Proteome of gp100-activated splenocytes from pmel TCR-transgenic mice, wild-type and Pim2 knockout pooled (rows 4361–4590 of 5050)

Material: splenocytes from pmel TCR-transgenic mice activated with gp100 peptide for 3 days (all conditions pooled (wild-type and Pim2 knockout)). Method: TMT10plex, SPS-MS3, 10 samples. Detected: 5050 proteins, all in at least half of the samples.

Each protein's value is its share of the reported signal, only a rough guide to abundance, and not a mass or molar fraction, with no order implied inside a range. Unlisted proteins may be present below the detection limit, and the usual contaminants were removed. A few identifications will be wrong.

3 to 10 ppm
- Aars2 – Alanine--tRNA ligase, mitochondrial
- Acad10 – Acyl-CoA dehydrogenase family member 10
- Adnp2 – Activity-dependent neuroprotector homeobox protein 2
- Adpgk – ADP-dependent glucokinase
- Als2cl – ALS2 C-terminal-like protein
- Arid5a – AT-rich interactive domain-containing protein 5A
- Asxl1 – Polycomb group protein ASXL1
- Atf7 – Cyclic AMP-dependent transcription factor ATF-7
- Atg2a – Autophagy-related protein 2 homolog A
- Baiap2 – BAR/IMD domain-containing adapter protein 2
- Bbc3 – Bcl-2-binding component 3
- Bmp2k – BMP-2-inducible protein kinase
- Brwd1 – Bromodomain and WD repeat-containing protein 1
- Cand2 – Cullin-associated NEDD8-dissociated protein 2
- Ccna2 – Cyclin-A2
- Cdkn2c – Cyclin-dependent kinase 4 inhibitor C
- Cep72 – Centrosomal protein of 72 kDa
- Cir1 – Corepressor interacting with RBPJ 1
- Cog1 – Conserved oligomeric Golgi complex subunit 1
- Coq8b – Atypical kinase COQ8B, mitochondrial
- Csnk1d – Casein kinase I isoform delta
- Dcaf6 – DDB1- and CUL4-associated factor 6
- Dcp2 – m7GpppN-mRNA hydrolase
- Diaph2 – Protein diaphanous homolog 2
- Dmd – Dystrophin
- Dmxl1 – DmX-like protein 1
- Dxo – Decapping and exoribonuclease protein
- Eeig2 – EEIG family member 2
- Evi2b – Protein EVI2B
- F13a1 – Coagulation factor XIII A chain
- Fah – Fumarylacetoacetase
- Fbxo45 – F-box/SPRY domain-containing protein 1
- Fbxo6 – F-box only protein 6
- Gga3 – ADP-ribosylation factor-binding protein GGA3
- Gngt2 – Guanine nucleotide-binding protein G(I)/G(S)/G(O) subunit gamma-T2
- Gon4l – GON-4-like protein
- Gpatch11 – G patch domain-containing protein 11
- Grpel2 – GrpE protein homolog 2, mitochondrial
- Guf1 – Translation factor Guf1, mitochondrial
- Inpp5f – Phosphatidylinositide phosphatase SAC2
- Itpk1 – Inositol-tetrakisphosphate 1-kinase
- Jmjd1c – Probable JmjC domain-containing histone demethylation protein 2C
- Katnb1 – Katanin p80 WD40 repeat-containing subunit B1
- Kbtbd4 – Kelch repeat and BTB domain-containing protein 4
- Kif13a – Kinesin-like protein KIF13A
- Klrd1 – Natural killer cells antigen CD94
- Lonp2 – Lon protease homolog 2, peroxisomal
- Man1a2 – Mannosyl-oligosaccharide 1,2-alpha-mannosidase IB
- Map3k1 – Mitogen-activated protein kinase kinase kinase 1
- Mboat7 – Membrane-bound acylglycerophosphatidylinositol O-acyltransferase MBOAT7
- Med15 – Mediator of RNA polymerase II transcription subunit 15
- Med17 – Mediator of RNA polymerase II transcription subunit 17
- Mindy2 – Ubiquitin carboxyl-terminal hydrolase MINDY-2
- Morf4l1 – Mortality factor 4-like protein 1
- Mrpl28 – Large ribosomal subunit protein bL28m
- Mrtfa/Myocd/Mrtfb – Myocardin-related transcription factor A
- Mto1 – 5-taurinomethyluridine-[tRNA] synthase subunit MTO1, mitochondrial
- Nemf – Ribosome quality control complex subunit NEMF
- Nfx1 – Transcriptional repressor NF-X1
- Nr2c2 – Nuclear receptor subfamily 2 group C member 2
- Nsa2 – Ribosome biogenesis protein NSA2 homolog
- Obi1 – ORC ubiquitin ligase 1
- Pagr1a – PAXIP1-associated glutamate-rich protein 1A
- Pcbd2 – Pterin-4-alpha-carbinolamine dehydratase 2
- Pdcd1 – Programmed cell death protein 1
- Pdcd7 – Programmed cell death protein 7
- Pdpr – Pyruvate dehydrogenase phosphatase regulatory subunit, mitochondrial
- Phactr4 – Phosphatase and actin regulator 4
- Pigk – GPI-anchor transamidase
- Pik3cg – Phosphatidylinositol 4,5-bisphosphate 3-kinase catalytic subunit gamma isoform
- Polr3f – DNA-directed RNA polymerase III subunit RPC6
- Ppox – Protoporphyrinogen oxidase
- Prxl2a – Peroxiredoxin-like 2A
- Ptgr1/Ccndbp1 – Prostaglandin reductase 1
- Q3U6N9 – UPF0488 protein C8orf33 homolog
- Rai1 – Retinoic acid-induced protein 1
- Reep3 – Receptor expression-enhancing protein 3
- Ring1 – E3 ubiquitin-protein ligase RING1
- Rps6kb1 – Ribosomal protein S6 kinase beta-1
- Rptor – Regulatory-associated protein of mTOR
- Rufy3 – Protein RUFY3
- Rxrb – Retinoic acid receptor RXR-beta
- Serinc1 – Serine incorporator 1
- Siae – Sialate O-acetylesterase
- Sidt1 – SID1 transmembrane family member 1
- Ska3 – SKA complex subunit 3
- Slain2 – SLAIN motif-containing protein 2
- Slc27a4 – Long-chain fatty acid transport protein 4
- Slfn5 – Schlafen family member 5
- Sphk2 – Sphingosine kinase 2
- Srp19 – Signal recognition particle 19 kDa protein
- Stard5 – StAR-related lipid transfer protein 5
- Sumf2 – Inactive C-alpha-formylglycine-generating enzyme 2
- Tab1 – TGF-beta-activated kinase 1 and MAP3K7-binding protein 1
- Tdp1 – Tyrosyl-DNA phosphodiesterase 1
- Tigar – Fructose-2,6-bisphosphatase TIGAR
- Timm17b – Mitochondrial import inner membrane translocase subunit Tim17-B
- Timm29 – Mitochondrial import inner membrane translocase subunit Tim29
- Tm9sf1 – Transmembrane 9 superfamily member 1
- Tmc8 – Transmembrane channel-like protein 8
- Tmed4 – Transmembrane emp24 domain-containing protein 4
- Tmem179b – Transmembrane protein 179B
- Tnfrsf9 – Tumor necrosis factor receptor superfamily member 9
- Tnik – Traf2 and NCK-interacting protein kinase
- Tp53rkb – EKC/KEOPS complex subunit Tp53rkb
- Trappc11 – Trafficking protein particle complex subunit 11
- Tstd2 – Thiosulfate sulfurtransferase/rhodanese-like domain-containing protein 2
- Ttk – Dual specificity protein kinase TTK
- Tut7 – Terminal uridylyltransferase 7
- Txndc16 – Thioredoxin domain-containing protein 16
- Ube2a – Ubiquitin-conjugating enzyme E2 A
- Ubfd1 – Ubiquitin domain-containing protein UBFD1
- Ubl3 – Ubiquitin-like protein 3
- Ubl7 – Ubiquitin-like protein 7
- Ubxn2b – UBX domain-containing protein 2B
- Ufm1 – Ubiquitin-fold modifier 1
- Ulk1 – Serine/threonine-protein kinase ULK1
- Use1 – Vesicle transport protein USE1
- Usp1 – Ubiquitin carboxyl-terminal hydrolase 1
- Vps26c – Vacuolar protein sorting-associated protein 26C
- Wdr47 – WD repeat-containing protein 47
- Yeats4 – YEATS domain-containing protein 4
- Zfx – Zinc finger X-chromosomal protein
- Zgpat – Zinc finger CCCH-type with G patch domain-containing protein
- Zhx2 – Zinc fingers and homeoboxes protein 2
- Znf593 – Zinc finger protein 593

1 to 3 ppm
- Actr8 – Actin-related protein 8
- Agpat1 – 1-acyl-sn-glycerol-3-phosphate acyltransferase alpha
- Aldh6a1 – Methylmalonate-semialdehyde/malonate-semialdehyde dehydrogenase [acylating], mitochondrial
- Anks1a – Ankyrin repeat and SAM domain-containing protein 1A
- Ap4b1 – AP-4 complex subunit beta-1
- Aplf – Aprataxin and PNK-like factor
- Araf – Serine/threonine-protein kinase A-Raf
- Atl2 – Atlastin-2
- Atrip – ATR-interacting protein
- Avl9 – Late secretory pathway protein AVL9 homolog
- Bbx – HMG box transcription factor BBX
- Blm – RecQ-like DNA helicase BLM
- Brip1 – Fanconi anemia group J protein homolog
- Camsap1 – Calmodulin-regulated spectrin-associated protein 1
- Cars2 – Probable cysteine--tRNA ligase, mitochondrial
- Ccdc92 – Coiled-coil domain-containing protein 92
- Cd22 – B-cell receptor CD22
- Cd79a – B-cell antigen receptor complex-associated protein alpha chain
- Cep350 – Centrosome-associated protein 350
- Cfap54 – Cilia- and flagella-associated protein 54
- Chrac1 – Chromatin accessibility complex protein 1
- Clcn3 – H(+)/Cl(-) exchange transporter 3
- Csnk1g1 – Casein kinase I isoform gamma-1
- Ctss – Cathepsin S
- Cyp20a1 – Cytochrome P450 20A1
- Ddx52 – Probable ATP-dependent RNA helicase DDX52
- Dnajc17 – DnaJ homolog subfamily C member 17
- Dym – Dymeclin
- Eloa – Elongin-A
- Epm2aip1 – EPM2A-interacting protein 1
- Erlec1 – Endoplasmic reticulum lectin 1
- Fbxo38 – F-box only protein 38
- Fhod1 – FH1/FH2 domain-containing protein 1
- Fscn1 – Fascin
- Glipr1 – Glioma pathogenesis-related protein 1
- Gpbp1 – Vasculin
- Gtpbp2 – GTP-binding protein 2
- Hdac8 – Histone deacetylase 8
- Hexim2 – Protein HEXIM2
- Hook1 – Protein Hook homolog 1
- Hook2 – Protein Hook homolog 2
- Hps6 – BLOC-2 complex member HPS6
- Itpkc – Inositol-trisphosphate 3-kinase C
- Jaml – Junctional adhesion molecule-like
- Kif18b – Kinesin-like protein KIF18B
- Kif22 – Kinesin-like protein KIF22
- Kmt2c – Histone-lysine N-methyltransferase 2C
- Kxd1 – KxDL motif-containing protein 1
- Lancl2 – LanC-like protein 2
- Map2k5 – Dual specificity mitogen-activated protein kinase kinase 5
- Med25 – Mediator of RNA polymerase II transcription subunit 25
- Micu1 – Calcium uptake protein 1, mitochondrial
- Mmut – Methylmalonyl-CoA mutase, mitochondrial
- Mrpl4 – Large ribosomal subunit protein uL4m
- Msl3 – MSL complex subunit 3
- Mtmr14 – Phosphatidylinositol-3,5-bisphosphate 3-phosphatase MTMR14
- Nde1 – Nuclear distribution protein nudE homolog 1
- Ndufb3 – NADH dehydrogenase [ubiquinone] 1 beta subcomplex subunit 3
- Nemp1 – Nuclear envelope integral membrane protein 1
- Nin – Ninein
- Notch1 – Neurogenic locus notch homolog protein 1
- Nucb2 – Nucleobindin-2
- Otud5 – OTU domain-containing protein 5
- P06330 – Ig heavy chain V region AC38 205.12
- Pcgf5 – Polycomb group RING finger protein 5
- Pik3c2a – Phosphatidylinositol 4-phosphate 3-kinase C2 domain-containing subunit alpha
- Ppp3cc – Serine/threonine-protein phosphatase 2B catalytic subunit gamma isoform
- Ptpn9 – Tyrosine-protein phosphatase non-receptor type 9
- Rabif – Guanine nucleotide exchange factor MSS4
- Rad17 – Cell cycle checkpoint protein RAD17
- Rad9a – Cell cycle checkpoint control protein RAD9A
- Ralbp1 – RalA-binding protein 1
- Ralgapa2 – Ral GTPase-activating protein subunit alpha-2
- Rbfa – Putative ribosome-binding factor A, mitochondrial
- Recql5 – ATP-dependent DNA helicase Q5
- Reep4 – Receptor expression-enhancing protein 4
- Rfx5 – DNA-binding protein Rfx5
- Rpp40 – Ribonuclease P protein subunit p40
- Samd1 – Sterile alpha motif domain-containing protein 1
- Sesn3 – Sestrin-3
- Slc25a20 – Mitochondrial carnitine/acylcarnitine carrier protein
- Slfn9 – Schlafen family member 9
- Sorl1 – Sortilin-related receptor
- Taok1 – Serine/threonine-protein kinase TAO1
- Tars3 – Threonine--tRNA ligase 2, cytoplasmic
- Tbc1d10b – TBC1 domain family member 10B
- Tbck – TBC domain-containing protein kinase-like protein
- Telo2 – Telomere length regulation protein TEL2 homolog
- Tent4b – Terminal nucleotidyltransferase 4B
- Tnrc6a – Trinucleotide repeat-containing gene 6A protein
- Trim14 – Tripartite motif-containing protein 14
- Trmt10a – tRNA methyltransferase 10 homolog A
- Tspan31 – Tetraspanin-31
- Ttc7a – Tetratricopeptide repeat protein 7A
- Tubgcp4 – Gamma-tubulin complex component 4
- Ubn1 – Ubinuclein-1
- Ubr1 – E3 ubiquitin-protein ligase UBR1
- Uqcc1 – Ubiquinol-cytochrome c reductase complex assembly factor 1
- Usp11 – Ubiquitin carboxyl-terminal hydrolase 11
- Vti1a – Vesicle transport through interaction with t-SNAREs homolog 1A
- Wdr24 – GATOR2 complex protein WDR24
- Zbtb14 – Zinc finger and BTB domain-containing protein 14
- Znf24 – Zinc finger protein 24
- Znf280c – Zinc finger protein 280C